**DUF1743 domain-containing protein (MMP1593) in Methanococcus maripaludis**

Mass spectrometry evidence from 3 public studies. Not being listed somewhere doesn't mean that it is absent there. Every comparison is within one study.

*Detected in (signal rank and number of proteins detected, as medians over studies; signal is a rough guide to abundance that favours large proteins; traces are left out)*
cultured cells (Methanococcus maripaludis with Desulfovibrio vulgaris) — #610 of 3000 (1 study)
cultured cells — #430 of 730 (3 studies, 280 to 450)

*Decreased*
HR2 coculture sample 300 vs ancestral coculture [syntrophic coculture of Methanococcus maripaludis and Desulfovibrio vulgaris]: 2× (n=5)
HR2 coculture sample 1000 vs ancestral coculture [syntrophic coculture of Methanococcus maripaludis and Desulfovibrio vulgaris]: 3.9× (n=5)